MTF1 (Mitochondrial transcription factor 1), Saccharomyces cerevisiae [P14908]

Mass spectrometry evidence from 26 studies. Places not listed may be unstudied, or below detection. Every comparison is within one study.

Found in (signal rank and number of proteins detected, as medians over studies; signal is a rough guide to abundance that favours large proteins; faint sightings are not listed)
* cultured cells: rank 2400 of 3800 (24 studies, middle half 2100 to 2600)

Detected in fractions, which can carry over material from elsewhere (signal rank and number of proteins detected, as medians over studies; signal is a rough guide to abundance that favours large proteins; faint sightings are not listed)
* cultured cells, mitochondria: rank 720 of 2800 (3 studies, 420 to 920)

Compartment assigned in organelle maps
* mitochondrion: yeast cells

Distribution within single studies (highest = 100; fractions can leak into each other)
* fractions of cultured cells: 3,000 g pellet 100, 1,000 g pellet 72, 6,000 g pellet 22

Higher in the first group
* nitrogen limitation (C/N 30) vs carbon limitation, in Saccharomyces cerevisiae chemostat cultures at dilution rate 0.2 per hour: 1.4-fold (n=2)
* nitrogen limitation (C/N 50) vs carbon limitation, in Saccharomyces cerevisiae chemostat cultures at dilution rate 0.2 per hour: 1.6-fold (n=2)